# Frontal cortex protein changes in 30-week-old spontaneously hypertensive versus Wistar Kyoto rats

Frontal cortex from 30-week-old spontaneously hypertensive rats (SHR) was compared with that of age-matched normotensive Wistar Kyoto (WKY) rats. SHR were bred from Wistar Kyoto stock for high blood pressure and develop sustained hypertension with age. Tissue extracts were analysed by label-free mass spectrometry.

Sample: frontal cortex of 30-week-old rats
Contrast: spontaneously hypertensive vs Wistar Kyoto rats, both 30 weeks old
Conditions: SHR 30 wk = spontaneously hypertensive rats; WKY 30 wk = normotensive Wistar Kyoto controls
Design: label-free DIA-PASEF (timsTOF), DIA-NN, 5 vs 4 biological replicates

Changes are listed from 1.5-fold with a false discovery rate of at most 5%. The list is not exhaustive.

Of 4803 proteins compared, 26 were higher and 15 lower in “SHR 30 wk” than in “WKY 30 wk”.

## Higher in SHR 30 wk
Gstt3 (glutathione transferase) [A0A8I5ZLR0]: 4.5×, 5/5 agree; Fcho2 (F-BAR domain only protein 2) [D3ZYR1]: 4×, 5/5 agree; Mul1 (RING-type E3 ubiquitin transferase) [D4A1H7]: 3.6×, 5/5 agree; Tmlhe (Trimethyllysine dioxygenase, mitochondrial) [Q91ZW6]: 3.1×, 5/5 agree; Adpgk (ADP-dependent glucokinase) [G3V784]: 3×, 5/5 agree; Flot2 (Flotillin-2) [Q9Z2S9]: 2.3×, 5/5 agree; Nme1 (Nucleoside diphosphate kinase A) [Q05982]: 2.3×, 5/5 agree; Flot1 (Flotillin-1) [Q9Z1E1]: 2.2×, 5/5 agree; Cryab (Alpha-crystallin B chain) [P23928]: 2.2×, 5/5 agree; Dnajc28 (DnaJ heat shock protein family (Hsp40) member C28) [Q6AYG2]: 2.1×, 5/5 agree; Rbm8a (RNA-binding protein 8A) [Q27W01]: 2.1×, 5/5 agree; Cdc42ep2 (Cdc42 effector protein 2) [Q5PQP4]: 1.9×, 5/5 agree; Crip1 (Cysteine-rich protein 1) [P63255]: 1.9×, 5/5 agree; Adhfe1 (Hydroxyacid-oxoacid transhydrogenase, mitochondrial) [Q4QQW3]: 1.8×, 5/5 agree; Hsd17b11 (Estradiol 17-beta-dehydrogenase 11) [Q6AYS8]: 1.8×, 5/5 agree; Smdt1 (Essential MCU regulator, mitochondrial) [A0A8I6ASM9]: 1.8×, 5/5 agree; Gjc3 (Gap junction protein) [F1LPT0]: 1.7×, 5/5 agree.
Cplx2 (Complexin-2) [P84087]: 1.7×, 5/5 agree; Mettl7a (Methyltransferase like 7A) [Q3KRE2]: 1.6×, 5/5 agree; Elmod1 (ELMO domain containing 1) [A0A8I6GJG9]: 1.6×, 5/5 agree; Ndufv3 (Isoform of Q6PCU8, NADH dehydrogenase [ubiquinone] flavoprotein 3, mitochondrial) [A0A8I6AEG4]: 1.6×, 5/5 agree; Prrc2c (Proline-rich coiled-coil 2C) [A0A8I6G6W8]: 1.6×, 5/5 agree; Gdpgp1 (GDP-D-glucose phosphorylase 1) [A0A8I5Y6P3]: 1.6×, 5/5 agree; Cbs (Cystathionine beta-synthase) [P32232]: 1.6×, 5/5 agree; Tspan2 (Tetraspanin-2) [Q9JJW1]: 1.6×, 5/5 agree.

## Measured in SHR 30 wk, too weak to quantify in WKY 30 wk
Ephx2 (Bifunctional epoxide hydrolase 2) [P80299]: 5/5 replicates.

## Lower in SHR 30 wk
Adam9 (ADAM metallopeptidase domain 9) [A0A8I5Y224]: 2.7×, 5/5 agree; Nol3 (Nucleolar protein 3) [Q62881]: 2.3×, 5/5 agree; Tapbp (TAP binding protein) [A0A8I5ZLY7]: 2.1×, 5/5 agree; Chmp1b2 (Isoform of G3V6A6, Similar to RIKEN cDNA 2610002M06) [A0A8I6AP66]: 2.1×, 5/5 agree; Mvd (Diphosphomevalonate decarboxylase) [Q62967]: 1.9×, 5/5 agree; Naprt (Nicotinate phosphoribosyltransferase) [Q6XQN1]: 1.8×, 5/5 agree; Rdh13 (Retinol dehydrogenase 13) [D3ZFR9]: 1.8×, 5/5 agree; Kyat1 (Kynurenine--oxoglutarate transaminase 1) [Q08415]: 1.8×, 5/5 agree; Celf1 (CUGBP Elav-like family member 1) [Q4QQT3]: 1.6×, 5/5 agree; Acaa1a (3-ketoacyl-CoA thiolase A, peroxisomal) [P21775]: 1.6×, 5/5 agree; Plcxd3 (Phosphatidylinositol-specific phospholipase C, X domain containing 3) [D4A1H2]: 1.5×, 5/5 agree; Tatdn1 (Isoform of A0A8I6AHP3, TatD DNase domain containing 1) [A0A8I5Y226]: 1.5×, 5/5 agree; Rig1 (Isoform of D4ADT5, RNA helicase) [A0A8I6AN81]: 1.5×, 5/5 agree; Hspa1a/Hspa1b (Heat shock 70 kDa protein 1A) [P0DMW0]: 1.5×, 5/5 agree.

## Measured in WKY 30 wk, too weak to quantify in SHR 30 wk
Endog (Endonuclease) [A6JTV7]: 4/4 replicates.

The raft proteins flotillin-1 and flotillin-2, alpha-B crystallin, Gstt3 and Adpgk are higher in SHR, and the same pattern is seen in the 40-week-old animals. The two groups are separate inbred strains, so some changes likely reflect genetic background rather than hypertension. An example is soluble epoxide hydrolase (Ephx2), detected only in SHR, a gene known to vary between rat strains.